Title: Pseudomonas aeruginosa pqqB (Coenzyme PQQ synthesis protein B)

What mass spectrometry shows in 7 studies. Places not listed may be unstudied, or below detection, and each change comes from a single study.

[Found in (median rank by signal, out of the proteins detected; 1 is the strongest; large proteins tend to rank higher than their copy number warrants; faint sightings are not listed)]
- pellicle biofilm [#1100 of 1800 (1 study)]
- cultured cells [#1900 of 3800 (7 studies, 1200 to 2800)]

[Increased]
- Pseudomonas aeruginosa UCBPP-PA14 cells in MOPS minimal medium | transition to carbon starvation (immediately after switch) vs 48 h nitrogen starvation | 2.3x (n=4)
- Pseudomonas aeruginosa UCBPP-PA14 cells in MOPS minimal medium | 24 h carbon starvation (after nitrogen starvation) vs 48 h nitrogen starvation | 2.4x (n=4)

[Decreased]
- Pseudomonas aeruginosa UCBPP-PA14 cells in MOPS minimal medium | nutrient-replete growth vs 48 h nitrogen starvation | 2.1x (n=4)